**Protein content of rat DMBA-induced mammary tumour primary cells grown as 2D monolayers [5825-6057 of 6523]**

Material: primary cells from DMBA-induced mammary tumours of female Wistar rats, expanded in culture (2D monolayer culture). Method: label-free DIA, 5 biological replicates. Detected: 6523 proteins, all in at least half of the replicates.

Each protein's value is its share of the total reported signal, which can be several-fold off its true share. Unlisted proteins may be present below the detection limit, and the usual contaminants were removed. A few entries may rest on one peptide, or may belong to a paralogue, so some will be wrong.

| rank | symbol | protein name | amount (ppm) | found in |
| --- | --- | --- | --- | --- |
| 5825 | Ints8 | Integrator complex subunit 8 | 5.7 | 4/5 |
| 5826 | Leng8 | Leukocyte receptor cluster member 8 | 5.7 | 5/5 |
| 5827 | Ntm | Neurotrimin | 5.7 | 4/5 |
| 5828 | Kifbp | KIF-binding protein | 5.7 | 5/5 |
| 5829 | Map3k19 | Mitogen-activated protein kinase kinase kinase 19 | 5.7 | 5/5 |
| 5830 | Habp4 | Intracellular hyaluronan-binding protein 4 | 5.7 | 5/5 |
| 5831 | Procr | Endothelial protein C receptor | 5.7 | 5/5 |
| 5832 | As3mt | Arsenite methyltransferase | 5.7 | 5/5 |
| 5833 | Apoe | Apolipoprotein E | 5.7 | 3/5 |
| 5834 | Slc25a40 | Mitochondrial glutathione transporter SLC25A40 | 5.7 | 5/5 |
| 5835 | Col16a1 | Collagen type XVI alpha 1 chain | 5.7 | 5/5 |
| 5836 | Snta1 | Syntrophin, alpha 1 | 5.6 | 5/5 |
| 5837 | Gins3 | DNA replication complex GINS protein PSF3 | 5.6 | 5/5 |
| 5838 | Ppia-ps13 | Peptidyl-prolyl cis-trans isomerase | 5.6 | 5/5 |
| 5839 | Jmjd1c | Jumonji domain containing 1C | 5.6 | 5/5 |
| 5840 | Camkmt | Calmodulin-lysine N-methyltransferase | 5.6 | 5/5 |
| 5841 | Smtn | Smoothelin | 5.6 | 5/5 |
| 5842 | Lsp1 | Lymphocyte-specific protein 1 | 5.6 | 5/5 |
| 5843 | Ttc28 | Tetratricopeptide repeat domain 28 | 5.6 | 5/5 |
| 5844 | Ift81 | Intraflagellar transport protein 81 homolog | 5.6 | 5/5 |
| 5845 | Cbr4 | 3-oxoacyl-[acyl-carrier-protein] reductase | 5.6 | 5/5 |
| 5846 | Txnl4b | Thioredoxin-like protein | 5.6 | 5/5 |
| 5847 | Sh3bp5l | SH3 domain-binding protein 5 | 5.6 | 5/5 |
| 5848 | Tut1 | Speckle targeted PIP5K1A-regulated poly(A) polymerase | 5.6 | 5/5 |
| 5849 | Mob2 | MOB kinase activator 2 | 5.6 | 5/5 |
| 5850 | Atxn3 | Ataxin-3 | 5.6 | 5/5 |
| 5851 | Snx24 | Sorting nexin-24 | 5.6 | 5/5 |
| 5852 | Ube2s | Ubiquitin-conjugating enzyme E2 S | 5.5 | 5/5 |
| 5853 | Msantd2 | Myb/SANT-like DNA-binding domain containing 2 | 5.5 | 5/5 |
| 5854 | Taf6l | TATA-box binding protein associated factor 6 like | 5.5 | 5/5 |
| 5855 | Mdc1 | Mediator of DNA damage checkpoint protein 1 | 5.5 | 4/5 |
| 5856 | Slco3a1 | Solute carrier organic anion transporter family member 3A1 | 5.5 | 5/5 |
| 5857 | Lysmd1 | LysM and putative peptidoglycan-binding domain-containing protein 1 | 5.5 | 5/5 |
| 5858 | Pan3 | PAN2-PAN3 deadenylation complex subunit PAN3 | 5.5 | 5/5 |
| 5859 | Cep41 | Centrosomal protein of 41 kDa | 5.5 | 5/5 |
| 5860 | Phykpl | 5-phosphohydroxy-L-lysine phospho-lyase | 5.5 | 5/5 |
| 5861 | Hsd3b7 | 3 beta-hydroxysteroid dehydrogenase type 7 | 5.5 | 5/5 |
| 5862 | Ccdc97 | Coiled-coil domain containing 97 | 5.5 | 5/5 |
| 5863 | Srek1ip1 | Protein SREK1IP1 | 5.5 | 5/5 |
| 5864 | Kif5c | Kinesin heavy chain isoform 5C | 5.5 | 5/5 |
| 5865 | Rbm6 | RNA binding motif protein 6 | 5.5 | 5/5 |
| 5866 | Mnt | MAX network transcriptional repressor | 5.5 | 5/5 |
| 5867 | Atg4a | Cysteine protease | 5.5 | 5/5 |
| 5868 | Ahsa2 | Activator of HSP90 ATPase homolog 2 | 5.5 | 5/5 |
| 5869 | Pgap1 | GPI inositol-deacylase | 5.5 | 5/5 |
| 5870 | Malt1 | MALT1 paracaspase | 5.4 | 5/5 |
| 5871 | Exosc3 | Ribosomal RNA-processing protein 40 | 5.4 | 4/5 |
| 5872 | Tyk2 | Tyrosine-protein kinase | 5.4 | 5/5 |
| 5873 | S1pr2 | Sphingosine 1-phosphate receptor 2 | 5.4 | 5/5 |
| 5874 | Rnf181 | E3 ubiquitin-protein ligase RNF181 | 5.4 | 5/5 |
| 5875 | Osgepl1 | tRNA N6-adenosine threonylcarbamoyltransferase, mitochondrial | 5.4 | 4/5 |
| 5876 | Esf1 | ESF1 homolog | 5.4 | 5/5 |
| 5877 | Dhx40 | Probable ATP-dependent RNA helicase DHX40 | 5.4 | 5/5 |
| 5878 | Mblac1 | Metallo-beta-lactamase domain-containing protein 1 | 5.4 | 5/5 |
| 5879 | Lats1 | Large tumor suppressor kinase 1 | 5.4 | 4/5 |
| 5880 | Tmem35b | Transmembrane protein 35B | 5.4 | 4/5 |
| 5881 | Tifa | TRAF-interacting protein with FHA domain-containing protein A | 5.4 | 4/5 |
| 5882 | Axin1 | Axin-1 | 5.4 | 5/5 |
| 5883 | Sdc1 | Syndecan-1 | 5.4 | 5/5 |
| 5884 | Utp25 | U3 small nucleolar RNA-associated protein 25 homolog | 5.4 | 5/5 |
| 5885 | Nsmce4a | Non-structural maintenance of chromosomes element 4 | 5.4 | 5/5 |
| 5886 | Ints5 | Integrator complex subunit 5 | 5.4 | 4/5 |
| 5887 | Rrn3 | RRN3 homolog, RNA polymerase I transcription factor | 5.3 | 5/5 |
| 5888 | Cbll1 | RING-type E3 ubiquitin transferase | 5.3 | 5/5 |
| 5889 | Mlycd | Malonyl-CoA decarboxylase, mitochondrial | 5.3 | 5/5 |
| 5890 | Atr | Serine/threonine-protein kinase ATR | 5.3 | 5/5 |
| 5891 | Castor1 | Cytosolic arginine sensor for mTORC1 subunit 1 | 5.3 | 5/5 |
| 5892 | Rfx2 | DNA-binding protein RFX2 | 5.3 | 5/5 |
| 5893 | Clec2d6/Ocil | C-type lectin domain family 2 member D6 | 5.3 | 5/5 |
| 5894 | Extl2 | Exostosin-like glycosyltransferase 2 | 5.3 | 5/5 |
| 5895 | Osbpl3 | Oxysterol-binding protein | 5.3 | 5/5 |
| 5896 | Dnase1l1 | Deoxyribonuclease-1-like 1 | 5.3 | 5/5 |
| 5897 | Bcar3 | Breast cancer anti-estrogen resistance protein 3 homolog | 5.3 | 5/5 |
| 5898 | Aga | N(4)-(Beta-N-acetylglucosaminyl)-L-asparaginase | 5.3 | 5/5 |
| 5899 | Slc2a13 | Proton myo-inositol cotransporter | 5.3 | 5/5 |
| 5900 | Abcc3 | ATP-binding cassette sub-family C member 3 | 5.3 | 4/5 |
| 5901 | Pisd | Phosphatidylserine decarboxylase proenzyme, mitochondrial | 5.3 | 5/5 |
| 5902 | Gng11 | Guanine nucleotide-binding protein G(I)/G(S)/G(O) subunit gamma-11 | 5.3 | 4/5 |
| 5903 | Tti1 | TELO2 interacting protein 1 | 5.3 | 5/5 |
| 5904 | Vcpkmt | Valosin containing protein lysine methyltransferase | 5.3 | 5/5 |
| 5905 | Tmem223 | Transmembrane protein 223 | 5.2 | 5/5 |
| 5906 | Nfatc2ip | NFATC2-interacting protein | 5.2 | 5/5 |
| 5907 | Cox7c | Cytochrome c oxidase subunit 7C, mitochondrial | 5.2 | 3/5 |
| 5908 | Nsun4 | NOP2/Sun RNA methyltransferase 4 | 5.2 | 5/5 |
| 5909 | Caap1 | Caspase activity and apoptosis inhibitor 1 | 5.2 | 5/5 |
| 5910 | Ext1 | Exostosin glycosyltransferase 1 | 5.2 | 4/5 |
| 5911 | Fhip1b | FHF complex subunit HOOK-interacting protein 1B | 5.2 | 5/5 |
| 5912 | Nol6 | Nucleolar protein 6 | 5.2 | 5/5 |
| 5913 | Zfpm1 | Zinc finger protein, multitype 1 | 5.2 | 5/5 |
| 5914 | Pabir1 | P2R1A-PPP2R2A-interacting phosphatase regulator 1 | 5.2 | 5/5 |
| 5915 | Itgb3 | Integrin beta-3 | 5.2 | 5/5 |
| 5916 | Wdr74 | WD repeat domain 74 | 5.2 | 5/5 |
| 5917 | ENSRNOG00000066018 | NADH dehydrogenase [ubiquinone] 1 beta subcomplex subunit 4 | 5.2 | 4/5 |
| 5918 | Cplx2/Cplx1 | Complexin-2 | 5.1 | 5/5 |
| 5919 | Eif2ak4 | eIF-2-alpha kinase GCN2 | 5.1 | 5/5 |
| 5920 | Trmt13 | tRNA:m(4)X modification enzyme TRM13 | 5.1 | 5/5 |
| 5921 | Gramd1a | Protein Aster-A | 5.1 | 5/5 |
| 5922 | Wdr36 | WD repeat domain 36 | 5.1 | 5/5 |
| 5923 | Zfand5 | AN1-type zinc finger protein 5 | 5.1 | 5/5 |
| 5924 | Aff4 | AF4/FMR2 family, member 4 | 5.1 | 5/5 |
| 5925 | Il1rap | Interleukin-1 receptor accessory protein | 5.1 | 5/5 |
| 5926 | Rimoc1 | Similar to expressed sequence AW549877 | 5.1 | 5/5 |
| 5927 | Thoc2 | THO complex subunit 2 | 5.1 | 4/5 |
| 5928 | Nsrp1 | Nuclear speckle splicing regulatory protein 1 | 5.1 | 5/5 |
| 5929 | Foxo3 | Forkhead box O3 | 5.1 | 5/5 |
| 5930 | Kif21a | Kinesin family member 21A | 5.1 | 5/5 |
| 5931 | Pole4 | DNA polymerase epsilon 4, accessory subunit | 5.1 | 5/5 |
| 5932 | Mt-co3 | Cytochrome c oxidase subunit 3 | 5.1 | 4/5 |
| 5933 | Ccnk | Ccnk protein | 5.1 | 5/5 |
| 5934 | Cadm1 | Cell adhesion molecule 1 | 5.1 | 5/5 |
| 5935 | Dtx2 | E3 ubiquitin-protein ligase | 5.1 | 5/5 |
| 5936 | Dgke | Diacylglycerol kinase | 5.1 | 5/5 |
| 5937 | Mapkap1 | Target of rapamycin complex 2 subunit MAPKAP1 | 5.1 | 5/5 |
| 5938 | Smcr8 | SMCR8-C9orf72 complex subunit | 5.1 | 5/5 |
| 5939 | Tepsin | AP-4 complex accessory subunit Tepsin | 5.1 | 5/5 |
| 5940 | Rab3il1 | Guanine nucleotide exchange factor for Rab-3A | 5.1 | 5/5 |
| 5941 | Entpd4 | Ectonucleoside triphosphate diphosphohydrolase 4 | 5.1 | 4/5 |
| 5942 | Radil | Rap associating with DIL domain | 5.1 | 4/5 |
| 5943 | Gmcl1 | Small nuclear ribonucleoprotein U4/U6.U5 subunit 27 | 5 | 3/5 |
| 5944 | Selenon | Selenoprotein N | 5 | 4/5 |
| 5945 | Rcc1l | RCC1 like | 5 | 5/5 |
| 5946 | Gxylt1 | Glucoside xylosyltransferase 1 | 5 | 5/5 |
| 5947 | Stoml1 | Stomatin like 1 | 5 | 4/5 |
| 5948 | Prorp | Mitochondrial ribonuclease P catalytic subunit | 5 | 5/5 |
| 5949 | Phkb | Phosphorylase b kinase regulatory subunit | 5 | 5/5 |
| 5950 | Smchd1 | Structural maintenance of chromosomes flexible hinge domain containing 1 | 5 | 4/5 |
| 5951 | Vegfc | Vascular endothelial growth factor C | 5 | 4/5 |
| 5952 | Mgme1 | Mitochondrial genome maintenance exonuclease 1 | 5 | 5/5 |
| 5953 | F8a1 | 40-kDa huntingtin-associated protein | 5 | 5/5 |
| 5954 | Spg11 | SPG11 vesicle trafficking associated, spatacsin | 5 | 5/5 |
| 5955 | RGD1306556 | RIKEN cDNA 2900026A02 gene | 5 | 5/5 |
| 5956 | Htt | Huntingtin | 5 | 5/5 |
| 5957 | Cstpp1 | Centriolar satellite-associated tubulin polyglutamylase complex regulator 1 | 5 | 5/5 |
| 5958 | Herc2 | HECT-type E3 ubiquitin transferase | 5 | 5/5 |
| 5959 | Zbtb7b | Zinc finger and BTB domain containing 7B | 5 | 4/5 |
| 5960 | Angptl8 | Angiopoietin-like 8 | 5 | 4/5 |
| 5961 | Usp28 | Ubiquitin carboxyl-terminal hydrolase 28 | 5 | 5/5 |
| 5962 | Baz1b | Bromodomain adjacent to zinc finger domain, 1B | 5 | 5/5 |
| 5963 | Prmt6 | Protein arginine methyltransferase 6 | 5 | 4/5 |
| 5964 | Gid4 | GID complex subunit 4 | 5 | 5/5 |
| 5965 | Ampd3 | AMP deaminase 3 | 5 | 3/5 |
| 5966 | Trappc6a | Trafficking protein particle complex subunit 6A | 4.9 | 5/5 |
| 5967 | Gpr108 | Protein GPR108 | 4.9 | 5/5 |
| 5968 | Krr1 | KRR1 small subunit processome component | 4.9 | 5/5 |
| 5969 | Ecd | Ecdysoneless cell cycle regulator | 4.9 | 5/5 |
| 5970 | Sp3 | Sp3 transcription factor | 4.9 | 5/5 |
| 5971 | Klhl41 | Kelch-like protein 41 | 4.9 | 3/5 |
| 5972 | Prmt9 | Protein arginine methyltransferase 9 | 4.9 | 5/5 |
| 5973 | Fryl | FRY like transcription coactivator | 4.9 | 5/5 |
| 5974 | Nde1 | Nuclear distribution protein nudE homolog 1 | 4.9 | 5/5 |
| 5975 | Nmnat3 | Nicotinamide-nucleotide adenylyltransferase | 4.9 | 5/5 |
| 5976 | Tpk1 | Thiamine pyrophosphokinase | 4.9 | 5/5 |
| 5977 | Nol12 | Nucleolar protein 12 | 4.9 | 5/5 |
| 5978 | Fbxo22 | F-box protein 22 | 4.8 | 5/5 |
| 5979 | Braf | non-specific serine/threonine protein kinase | 4.8 | 5/5 |
| 5980 | Sun1 | Sad1 and UNC84 domain containing 1 | 4.8 | 5/5 |
| 5981 | Ndst1 | Bifunctional heparan sulfate N-deacetylase/N-sulfotransferase 1 | 4.8 | 5/5 |
| 5982 | Atm | Serine-protein kinase ATM | 4.8 | 5/5 |
| 5983 | Dstyk | Dual serine/threonine and tyrosine protein kinase | 4.8 | 5/5 |
| 5984 | Fkrp | Ribitol-5-phosphate transferase | 4.8 | 5/5 |
| 5985 | Map3k3 | Mitogen activated protein kinase kinase kinase 3 | 4.8 | 5/5 |
| 5986 | Agfg2 | ArfGAP with FG repeats 2 | 4.8 | 4/5 |
| 5987 | Sh3bgrl2 | SH3 domain-binding glutamic acid-rich-like protein | 4.8 | 5/5 |
| 5988 | Ifngr1 | Interferon gamma receptor 1 | 4.8 | 5/5 |
| 5989 | Arhgef6 | Rho guanine nucleotide exchange factor 6 | 4.8 | 5/5 |
| 5990 | Mpv17l2 | MPV17 mitochondrial inner membrane protein like 2 | 4.8 | 4/5 |
| 5991 | Men1 | Menin | 4.8 | 5/5 |
| 5992 | Gprasp2 | G protein-coupled receptor associated sorting protein 2 | 4.7 | 5/5 |
| 5993 | Sgip1 | SH3-containing GRB2-like protein 3-interacting protein 1 | 4.7 | 5/5 |
| 5994 | Pals2 | Membrane palmitoylated protein 6 | 4.7 | 4/5 |
| 5995 | Hsf1 | Heat shock transcription factor 1 | 4.7 | 4/5 |
| 5996 | Ahctf1 | AT hook containing transcription factor 1 | 4.7 | 5/5 |
| 5997 | Ggh | Gamma-glutamyl hydrolase | 4.7 | 4/5 |
| 5998 | LOC100174910 | Glutaredoxin-like protein | 4.7 | 4/5 |
| 5999 | RGD1560857 | Splicing factor YJU2 | 4.7 | 5/5 |
| 6000 | Tbc1d2 | TBC1 domain family member 2A | 4.7 | 5/5 |
| 6001 | Wdr55 | WD repeat-containing protein 55 | 4.7 | 4/5 |
| 6002 | Epg5 | Ectopic P-granules autophagy protein 5 homolog | 4.7 | 5/5 |
| 6003 | Xylt2 | Xylosyltransferase 2 | 4.7 | 3/5 |
| 6004 | Fem1b | Protein fem-1 homolog B | 4.7 | 5/5 |
| 6005 | Rxrg/Rxra/Rxrb | Retinoic acid receptor RXR-gamma | 4.7 | 5/5 |
| 6006 | Usp11 | Ubiquitin carboxyl-terminal hydrolase 11 | 4.7 | 4/5 |
| 6007 | Phka1 | Phosphorylase b kinase regulatory subunit alpha, skeletal muscle isoform | 4.7 | 5/5 |
| 6008 | Bsn | Protein bassoon | 4.7 | 4/5 |
| 6009 | Ptprf | Receptor-type tyrosine-protein phosphatase F | 4.7 | 5/5 |
| 6010 | Pknox1 | PBX/knotted 1 homeobox 1 | 4.7 | 5/5 |
| 6011 | Nlrp1a | NACHT, LRR and PYD domains-containing protein 1a allele 1 | 4.7 | 5/5 |
| 6012 | Mdn1 | Midasin | 4.7 | 5/5 |
| 6013 | Btd | Biotinidase | 4.6 | 5/5 |
| 6014 | Plpp7 | Inactive phospholipid phosphatase 7 | 4.6 | 4/5 |
| 6015 | Tsen54 | tRNA splicing endonuclease subunit 54 | 4.6 | 5/5 |
| 6016 | ENSRNOG00000066862 | C3H1-type domain-containing protein | 4.6 | 5/5 |
| 6017 | Filip1l | Filamin A interacting protein 1-like | 4.6 | 4/5 |
| 6018 | Kbtbd2 | Kelch repeat and BTB domain containing 2 | 4.6 | 5/5 |
| 6019 | Insr | Insulin receptor | 4.6 | 5/5 |
| 6020 | Pja1 | Praja ring finger ubiquitin ligase 1 | 4.6 | 4/5 |
| 6021 | Pcdh7 | Protocadherin 7 | 4.6 | 4/5 |
| 6022 | Itprip | Inositol 1,4,5-trisphosphate receptor interacting protein | 4.6 | 5/5 |
| 6023 | Slc25a15 | Mitochondrial ornithine transporter 1 | 4.6 | 4/5 |
| 6024 | Mbd1 | Methyl-CpG binding domain protein 1 | 4.6 | 4/5 |
| 6025 | Ift74 | Intraflagellar transport 74 | 4.6 | 5/5 |
| 6026 | Steap4 | Metalloreductase STEAP4 | 4.6 | 5/5 |
| 6027 | ago-01 | Argonaute RISC component 1 | 4.5 | 5/5 |
| 6028 | Ift56 | Intraflagellar transport protein 56 | 4.5 | 5/5 |
| 6029 | Zer1 | Zyg-11 related, cell cycle regulator | 4.5 | 5/5 |
| 6030 | Ints9 | Integrator complex subunit 9 | 4.5 | 5/5 |
| 6031 | Traf3ip2 | Traf3 interacting protein 2 | 4.5 | 5/5 |
| 6032 | Mycbp2 | RCR-type E3 ubiquitin transferase | 4.5 | 5/5 |
| 6033 | Rps6ka4 | Ribosomal protein S6 kinase | 4.5 | 5/5 |
| 6034 | Phospho2 | Pyridoxal phosphate phosphatase PHOSPHO2 | 4.5 | 5/5 |
| 6035 | Dixdc1 | Dixin | 4.5 | 5/5 |
| 6036 | Sdhaf2 | Succinate dehydrogenase assembly factor 2, mitochondrial | 4.5 | 5/5 |
| 6037 | Arrb2 | Beta-arrestin-2 | 4.5 | 5/5 |
| 6038 | C15h14orf119 | Similar to 1700123O20Rik protein | 4.5 | 5/5 |
| 6039 | Rgs12 | Regulator of G-protein signaling 12 | 4.5 | 5/5 |
| 6040 | Nudt13 | NAD(+) diphosphatase | 4.5 | 3/5 |
| 6041 | Slc48a1 | Heme transporter HRG1 | 4.5 | 5/5 |
| 6042 | Mid1ip1 | Mid1-interacting protein 1 | 4.4 | 5/5 |
| 6043 | Zbtb21 | Zinc finger and BTB domain containing 21 | 4.4 | 5/5 |
| 6044 | Polr1b | DNA-directed RNA polymerase I subunit RPA2 | 4.4 | 4/5 |
| 6045 | Mastl | Microtubule associated serine/threonine kinase-like | 4.4 | 5/5 |
| 6046 | Vps8 | VPS8 subunit of CORVET complex | 4.4 | 5/5 |
| 6047 | Ppip5k2 | Inositol hexakisphosphate and diphosphoinositol-pentakisphosphate kinase | 4.4 | 4/5 |
| 6048 | Mocos | Molybdenum cofactor sulfurase | 4.4 | 5/5 |
| 6049 | Abhd13 | Abhydrolase domain containing 13 | 4.4 | 5/5 |
| 6050 | Mtss1 | MTSS I-BAR domain containing 1 | 4.4 | 5/5 |
| 6051 | Mphosph6 | M phase phosphoprotein 6 | 4.4 | 5/5 |
| 6052 | Herc1 | HECT and RLD domain containing E3 ubiquitin protein ligase family member 1 | 4.4 | 5/5 |
| 6053 | Coq7 | NADPH-dependent 3-demethoxyubiquinone 3-hydroxylase, mitochondrial | 4.4 | 4/5 |
| 6054 | Fabp4 | Fatty acid-binding protein, adipocyte | 4.4 | 3/5 |
| 6055 | Agpat5 | 1-acylglycerol-3-phosphate O-acyltransferase 5 | 4.4 | 4/5 |
| 6056 | N4bp1 | Nedd4 binding protein 1 | 4.4 | 4/5 |
| 6057 | Dipk1b | Divergent protein kinase domain 1B | 4.4 | 5/5 |